**MFAP4 Microfibril-associated glycoprotein 4, Bos taurus [P55918]**

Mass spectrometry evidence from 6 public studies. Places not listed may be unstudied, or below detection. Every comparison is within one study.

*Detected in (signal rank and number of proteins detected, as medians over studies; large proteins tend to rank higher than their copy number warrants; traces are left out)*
vitreous humor [no. 210 of 1200 (1 study)]
submandibular gland [no. 1200 of 3100 (1 study)]
anterior pituitary [no. 1700 of 3800 (1 study)]

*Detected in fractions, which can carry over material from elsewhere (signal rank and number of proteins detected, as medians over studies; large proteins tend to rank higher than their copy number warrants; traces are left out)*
ovarian medulla, decellularized extracellular matrix [no. 37 of 2200 (1 study)]
oviduct, decellularized extracellular matrix [no. 53 of 2500 (1 study)]
ovarian cortex, decellularized extracellular matrix [no. 54 of 1900 (1 study)]
blood serum, filter-retained particles [no. 84 of 1100 (1 study)]
vitreous humor, extracellular vesicles [no. 140 of 970 (1 study)]
endometrium, decellularized extracellular matrix [no. 240 of 1900 (1 study)]

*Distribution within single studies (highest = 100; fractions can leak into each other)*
ovarian medulla decellularized extracellular matrix 100, ovarian cortex decellularized extracellular matrix 54, oviduct decellularized extracellular matrix 50, endometrium decellularized extracellular matrix 7

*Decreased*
small extracellular vesicles isolated by ultracentrifugation from foetal bovine serum; heat inactivation after EV depletion vs no heat inactivation: 2.3× (n=3)

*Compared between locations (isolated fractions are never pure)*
Bos taurus decellularized extracellular matrix; endometrium vs oviduct: 6.9× lower (n=10)
Bos taurus decellularized extracellular matrix; ovarian cortex vs ovarian medulla: 1.8× lower (n=10)